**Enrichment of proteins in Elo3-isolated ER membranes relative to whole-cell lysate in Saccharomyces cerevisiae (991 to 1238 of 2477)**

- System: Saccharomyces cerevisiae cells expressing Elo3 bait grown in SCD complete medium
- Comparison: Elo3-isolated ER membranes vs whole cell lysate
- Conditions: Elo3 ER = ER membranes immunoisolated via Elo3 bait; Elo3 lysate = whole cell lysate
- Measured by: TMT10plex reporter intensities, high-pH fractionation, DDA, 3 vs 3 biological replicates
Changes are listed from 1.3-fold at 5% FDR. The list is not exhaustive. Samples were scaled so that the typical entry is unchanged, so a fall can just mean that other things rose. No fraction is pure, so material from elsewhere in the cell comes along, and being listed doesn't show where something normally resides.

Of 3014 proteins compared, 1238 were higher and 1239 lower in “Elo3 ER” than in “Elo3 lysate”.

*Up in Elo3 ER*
Gene	Protein name	Fold change	Replicates agreeing
PMA1	Plasma membrane ATPase 1	9.7x	3/3
KCH1	Low affinity K(+) transporter 1	9.7x	3/3
YIP4	Protein YIP4	9.6x	3/3
GLD1	Golgi/endosome-localized DSC protein 1	9.6x	3/3
PDR12	ATP-dependent permease PDR12	9.6x	3/3
PEX27	Peroxisomal membrane protein PEX27	9.6x	3/3
MAM3	Protein MAM3	9.5x	3/3
ITR1	Myo-inositol transporter 1	9.5x	3/3
YGL114W	Putative oligopeptide transporter YGL114W	9.4x	3/3
YEH2	Sterol esterase 2	9.4x	3/3
NCE102	Non-classical export protein 2	9.4x	3/3
FMP45	SUR7 family protein FMP45	9.4x	3/3
UFE1	Syntaxin UFE1	9.3x	3/3
YPT32	GTP-binding protein YPT32/YPT11	9.3x	3/3
FAR3	Factor arrest protein 3	9.3x	3/3
ITR2	Myo-inositol transporter 2	9.2x	3/3
VSB1	Vacuolar basic amino acid transporter VSB1	9.2x	3/3
AVT7	Vacuolar amino acid transporter 7	9.2x	3/3
TOS7	Uncharacterized membrane protein TOS7	9.2x	3/3
FTR1	Plasma membrane iron permease	9.2x	3/3
YPQ1	Vacuolar lysine transporter YPQ1	9.2x	3/3
LPP1	Lipid phosphate phosphatase 1	9.1x	3/3
YCK3	Casein kinase I homolog 3	9.1x	3/3
YLR152C	Uncharacterized transporter YLR152C	9x	3/3
SNG1	Nitrosoguanidine resistance protein SNG1	9x	3/3
ALG13	UDP-N-acetylglucosamine transferase subunit ALG13	8.9x	3/3
YPT1	GTP-binding protein YPT1	8.9x	3/3
FUN26	Nucleoside transporter FUN26	8.9x	3/3
PDR5	Pleiotropic ABC efflux transporter of multiple drugs	8.9x	3/3
AVT3	Vacuolar amino acid transporter 3	8.9x	3/3
VPS64	Vacuolar protein sorting-associated protein 64	8.8x	3/3
YLR413W	Cell membrane protein YLR413W	8.8x	3/3
RPL15A	Large ribosomal subunit protein eL15A	8.8x	3/3
YBR255C-A	Uncharacterized protein YBR255C-A	8.7x	3/3
NCP1	NADPH--cytochrome P450 reductase	8.6x	3/3
VHT1	Vitamin H transporter	8.6x	3/3
CSC1	Calcium permeable stress-gated cation channel 1	8.6x	3/3
ATG9	Autophagy-related protein 9	8.5x	3/3
QDR2	Quinidine resistance protein 2	8.5x	3/3
ENV7	Serine/threonine-protein kinase ENV7	8.5x	3/3
YPS7	Aspartic proteinase yapsin-7	8.4x	3/3
YPT10	GTP-binding protein YPT10	8.4x	3/3
AIM44	Altered inheritance of mitochondria protein 44	8.4x	3/3
TOM71	Protein TOM71	8.3x	3/3
NBR9	Endonuclease NBR9	8.3x	3/3
RAX2	Bud site selection protein RAX2	8.3x	3/3
HFD1	Fatty aldehyde dehydrogenase HFD1	8.3x	3/3
TOM22	Mitochondrial import receptor subunit TOM22	8.3x	3/3
PEX11	Peroxisomal membrane protein PMP27	8.2x	3/3
YOS9	Protein OS-9 homolog	8.2x	3/3
SED5	Integral membrane protein SED5	8.2x	3/3
ATG33	Autophagy-related protein 33	8.2x	3/3
BNA4	Kynurenine 3-monooxygenase	8x	3/3
SEC39	Protein transport protein SEC39	8x	3/3
YPT6	GTP-binding protein YPT6	8x	3/3
MDL1	ATP-dependent permease MDL1, mitochondrial	8x	3/3
GAA1	GPI transamidase component GAA1	7.9x	3/3
YPT7	Ypt/Rab-type GTPase YPT7	7.9x	3/3
SSH4	Protein SSH4	7.9x	3/3
RPL19A	Large ribosomal subunit protein eL19A	7.9x	3/3
VTC2	Vacuolar transporter chaperone complex subunit 2	7.9x	3/3
FET4	Low-affinity Fe(2+) transport protein	7.8x	3/3
ALO1	D-arabinono-1,4-lactone oxidase	7.8x	3/3
UBX3	UBX domain-containing protein 3	7.7x	3/3
MCH1	Probable transporter MCH1	7.7x	3/3
FLC3	Putative flavin carrier protein 3	7.7x	3/3
AXL2	Axial budding pattern protein 2	7.6x	3/3
GAS1	1,3-beta-glucanosyltransferase GAS1	7.6x	3/3
ERV2	FAD-linked sulfhydryl oxidase ERV2	7.6x	3/3
DIC1	Mitochondrial dicarboxylate transporter	7.5x	3/3
CHO1	CDP-diacylglycerol--serine O-phosphatidyltransferase	7.4x	3/3
UBP1	Ubiquitin carboxyl-terminal hydrolase 1	7.4x	3/3
TOM20	Mitochondrial import receptor subunit TOM20	7.4x	3/3
MRH1	Protein MRH1	7.3x	3/3
PER33	Pore and endoplasmic reticulum protein of 33 kDa	7.3x	3/3
KAR1	Cell division control protein KAR1	7.2x	3/3
COX9	Cytochrome c oxidase subunit 9, mitochondrial	7.1x	3/3
COQ2	4-hydroxybenzoate polyprenyltransferase, mitochondrial	7.1x	3/3
FET3	Iron transport multicopper oxidase FET3	7.1x	3/3
PLB1	Lysophospholipase 1	7x	3/3
PTC7	Protein phosphatase 2C homolog 7, mitochondrial	7x	3/3
YHM2	Citrate/oxoglutarate carrier protein	7x	3/3
GET2	Golgi to ER traffic protein 2	7x	3/3
GPR1	G protein-coupled receptor GPR1	6.9x	3/3
HXT5	Probable glucose transporter HXT5	6.9x	3/3
VAC8	Vacuolar protein 8	6.9x	3/3
MPD2	Protein disulfide isomerase MPD2	6.9x	3/3
SCO1	Protein SCO1, mitochondrial	6.8x	3/3
CYT2	Holocytochrome-c1 synthase	6.8x	3/3
NSG1	Protein NSG1	6.8x	3/3
FSF1	Sideroflexin FSF1	6.7x	3/3
GRX2	Glutaredoxin-2	6.7x	3/3
YEA6	Mitochondrial nicotinamide adenine dinucleotide transporter 2	6.7x	3/3
ALG14	UDP-N-acetylglucosamine transferase subunit ALG14	6.6x	3/3
PHM7	Phosphate metabolism protein 7	6.6x	3/3
GAS5	1,3-beta-glucanosyltransferase GAS5	6.6x	3/3
CTP1	Tricarboxylate transport protein	6.6x	3/3
AXL1	Putative protease AXL1	6.6x	3/3
PNT1	Pentamidine resistance factor, mitochondrial	6.6x	3/3
PMA2	Plasma membrane ATPase 2	6.5x	3/3
YOL075C	Uncharacterized ABC transporter ATP-binding protein/permease YOL075C	6.5x	3/3
YMC2	Carrier protein YMC2, mitochondrial	6.4x	3/3
TPO4	Polyamine transporter 4	6.4x	3/3
VMA6	V-type proton ATPase subunit d	6.4x	3/3
PUN1	Protein PUN1	6.4x	3/3
RCF2	Respiratory supercomplex factor 2, mitochondrial	6.2x	3/3
FOX2	Peroxisomal hydratase-dehydrogenase-epimerase	6.2x	3/3
NAT2	Putative N-terminal acetyltransferase 2	6.2x	3/3
YCP4	Flavoprotein-like protein YCP4	6.2x	3/3
FMP10	Uncharacterized mitochondrial membrane protein FMP10	6.2x	3/3
AAC3	ADP,ATP carrier protein 3	6.2x	3/3
ENV9	Probable oxidoreductase ENV9	6.2x	3/3
CBP4	Assembly factor CBP4	6.2x	3/3
UGO1	Mitochondrial fusion and transport protein UGO1	6.1x	3/3
COX20	Cytochrome c oxidase assembly protein COX20, mitochondrial	6.1x	3/3
MIC10	MICOS complex subunit MIC10	6.1x	3/3
TOM70	Mitochondrial import receptor subunit TOM70	6.1x	3/3
YMC1	Mitochondrial glycine transporter YMC1	6.1x	3/3
ROT2	Glucosidase 2 subunit alpha	6.1x	3/3
ALR1	Magnesium transporter ALR1	6.1x	3/3
SEN54	tRNA-splicing endonuclease subunit SEN54	6x	3/3
HEM25	Mitochondrial glycine transporter	6x	3/3
VAM3	Syntaxin VAM3	5.9x	3/3
YIL108W	Putative zinc metalloproteinase YIL108W	5.9x	3/3

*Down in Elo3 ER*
Symbol	Name	Fold change	Replicates agreeing
VMA7	V-type proton ATPase subunit F	3.4x	3/3
UTP23	rRNA-processing protein UTP23	3.4x	3/3
GOR1	Glyoxylate reductase 1	3.4x	3/3
DAD3	DASH complex subunit DAD3	3.4x	3/3
GBP2	Serine/arginine (SR)-type shuttling mRNA binding protein GBP2	3.4x	3/3
RRP40	Exosome complex component RRP40	3.4x	3/3
MAE1	NAD-dependent malic enzyme, mitochondrial	3.4x	3/3
HEM12	Uroporphyrinogen decarboxylase	3.3x	3/3
ERG12	Mevalonate kinase	3.3x	3/3
PUB1	Nuclear and cytoplasmic polyadenylated RNA-binding protein PUB1	3.3x	3/3
YRB1	Ran-specific GTPase-activating protein 1	3.3x	3/3
ZUO1	Zuotin	3.3x	3/3
APT1	Adenine phosphoribosyltransferase 1	3.3x	3/3
CRP1	Cruciform DNA-recognizing protein 1	3.3x	3/3
PRO1	Glutamate 5-kinase	3.3x	3/3
NUP2	Nucleoporin NUP2	3.3x	3/3
SNU23	23 kDa U4/U6.U5 small nuclear ribonucleoprotein component	3.3x	3/3
YHR097C	Uncharacterized protein YHR097C	3.3x	3/3
FUM1	Fumarate hydratase, mitochondrial	3.3x	3/3
ESF1	Pre-rRNA-processing protein ESF1	3.3x	3/3
PRB1	Cerevisin	3.3x	3/3
ENT3	Epsin-3	3.3x	3/3
CST6	ATF/CREB activator 2	3.3x	3/3
CSL4	Exosome complex component CSL4	3.3x	3/3
SEC28	Coatomer subunit epsilon	3.3x	3/3
CAR1	Arginase	3.2x	3/3
KRR1	KRR1 small subunit processome component	3.2x	3/3
MPE1	Protein MPE1	3.2x	3/3
PAN6	Pantoate--beta-alanine ligase	3.2x	3/3
TSR1	Ribosome biogenesis protein TSR1	3.2x	3/3
VRP1	Verprolin	3.2x	3/3
GLR1	Glutathione reductase	3.2x	3/3
YCR016W	Uncharacterized protein YCR016W	3.2x	3/3
PDP3	NuA3 HAT complex component PDP3	3.2x	3/3
PPX1	Polyphosphatase	3.2x	3/3
MFT1	THO complex subunit MFT1	3.2x	3/3
NOP13	Nucleolar protein 13	3.2x	3/3
PAA1	Polyamine N-acetyltransferase 1	3.2x	3/3
BRX1	Ribosome biogenesis protein BRX1	3.2x	3/3
ILV6	Acetolactate synthase small subunit, mitochondrial	3.2x	3/3
PRX1	Peroxiredoxin PRX1, mitochondrial	3.2x	3/3
CDC37	Hsp90 co-chaperone Cdc37	3.2x	3/3
YHB1	Flavohemoprotein	3.2x	3/3
ALD3	Aldehyde dehydrogenase [NAD(P)+] 2	3.2x	3/3
MRPS28	Small ribosomal subunit protein uS15m	3.2x	3/3
YOL098C	Uncharacterized protein YOL098C	3.1x	3/3
SSF1	Ribosome biogenesis protein SSF1	3.1x	3/3
MAK16	Protein MAK16	3.1x	3/3
SBA1	Co-chaperone protein SBA1	3.1x	3/3
VMA1	V-type proton ATPase catalytic subunit A	3.1x	3/3
MRPL4	Large ribosomal subunit protein uL29m	3.1x	3/3
DUS4	tRNA-dihydrouridine(20a/20b) synthase [NAD(P)+]	3.1x	3/3
RRB1	Ribosome assembly protein RRB1	3.1x	3/3
HTB1	Histone H2B.1	3.1x	3/3
NHP2	H/ACA ribonucleoprotein complex subunit NHP2	3.1x	3/3
GUA1	GMP synthase [glutamine-hydrolyzing]	3.1x	3/3
TAF14	Transcription initiation factor TFIID subunit 14	3.1x	3/3
TKL2	Transketolase 2	3.1x	3/3
UBA2	Ubiquitin-activating enzyme E1-like	3.1x	3/3
GCY1	Glycerol 2-dehydrogenase (NADP(+))	3.1x	3/3
PTP1	Tyrosine-protein phosphatase 1	3.1x	3/3
SSB1	Ribosome-associated molecular chaperone SSB1	3.1x	3/3
MET22	3'(2'),5'-bisphosphate nucleotidase	3.1x	3/3
RPC19	DNA-directed RNA polymerases I and III subunit RPAC2	3.1x	3/3
MRPL16	Large ribosomal subunit protein uL16m	3.1x	3/3
MPP10	U3 small nucleolar RNA-associated protein MPP10	3.1x	3/3
NFU1	NifU-like protein, mitochondrial	3.1x	3/3
YPR127W	Putative pyridoxal reductase	3.1x	3/3
RLP7	Ribosome biogenesis protein RLP7	3.1x	3/3
SEC14	SEC14 cytosolic factor	3x	3/3
PAL1	Protein PAL1	3x	3/3
NOP4	Nucleolar protein 4	3x	3/3
KAE1	tRNA N6-adenosine threonylcarbamoyltransferase	3x	3/3
MRPL40	Large ribosomal subunit protein uL24m	3x	3/3
MIS1	C-1-tetrahydrofolate synthase, mitochondrial	3x	3/3
SSC1	Import motor subunit, mitochondrial	3x	3/3
VMS1	tRNA endonuclease VMS1	3x	3/3
UTP7	U3 small nucleolar RNA-associated protein 7	3x	3/3
SOF1	Protein SOF1	3x	3/3
ARC19	Actin-related protein 2/3 complex subunit 4	3x	3/3
ERV1	Mitochondrial FAD-linked sulfhydryl oxidase ERV1	3x	3/3
AIR2	Protein AIR2	3x	3/3
ADE57	Bifunctional purine biosynthetic protein ADE5,7	3x	3/3
GTS1	Protein GTS1	3x	3/3
GPD1	Glycerol-3-phosphate dehydrogenase [NAD(+)] 1	3x	3/3
THI80	Thiamine pyrophosphokinase	3x	3/3
GRH1	GRASP65 homolog protein 1	3x	3/3
NIF3	NGG1-interacting factor 3	3x	3/3
BNA1	3-hydroxyanthranilate 3,4-dioxygenase	2.9x	3/3
IMP3	U3 small nucleolar ribonucleoprotein protein IMP3	2.9x	3/3
SKI6	Exosome complex component SKI6	2.9x	3/3
PUF6	Pumilio homology domain family member 6	2.9x	3/3
YNL247W	Cysteine--tRNA ligase	2.9x	3/3
AIM3	Altered inheritance of mitochondria protein 3	2.9x	3/3
RLF2	Chromatin assembly factor 1 subunit A	2.9x	3/3
SAS10	Something about silencing protein 10	2.9x	3/3
APE1	Vacuolar aminopeptidase 1	2.9x	3/3
PYC2	Pyruvate carboxylase 2	2.9x	3/3
ADE4	Amidophosphoribosyltransferase	2.9x	3/3
URA6	Uridylate kinase	2.9x	3/3
NOT5	General negative regulator of transcription subunit 5	2.9x	3/3
ARG7	Arginine biosynthesis bifunctional protein ArgJ, mitochondrial	2.9x	3/3
SDO1	Ribosome maturation protein SDO1	2.9x	3/3
DOS2	Protein DOS2	2.9x	3/3
ARO9	Aromatic amino acid aminotransferase 2	2.9x	3/3
TRM9	tRNA (carboxymethyluridine(34)-5-O)-methyltransferase	2.9x	3/3
TRL1	tRNA ligase	2.9x	3/3
SAM1	S-adenosylmethionine synthase 1	2.9x	3/3
SNZ1	Pyridoxal 5'-phosphate synthase subunit SNZ1	2.9x	3/3
CPA2	Carbamoyl phosphate synthase arginine-specific large chain	2.9x	3/3
DBP2	ATP-dependent RNA helicase DBP2	2.9x	3/3
RPS9B	Small ribosomal subunit protein uS4B	2.9x	3/3
BDF1	Bromodomain-containing factor 1	2.9x	3/3
ATP1	ATP synthase subunit alpha, mitochondrial	2.9x	3/3
RNA1	Ran GTPase-activating protein 1	2.9x	3/3
FPR3	Peptidyl-prolyl cis-trans isomerase	2.8x	3/3
TRP4	Anthranilate phosphoribosyltransferase	2.8x	3/3
EMG1	Ribosomal RNA small subunit methyltransferase NEP1	2.8x	3/3
RPN12	26S proteasome regulatory subunit RPN12	2.8x	3/3
DIA4	Serine--tRNA ligase, mitochondrial	2.8x	3/3
MRP7	Large ribosomal subunit protein bL27m	2.8x	3/3
TPS2	Trehalose-phosphatase	2.8x	3/3
RKM1	Ribosomal lysine N-methyltransferase 1	2.8x	3/3
HMT1	Protein arginine N-methyltransferase 1	2.8x	3/3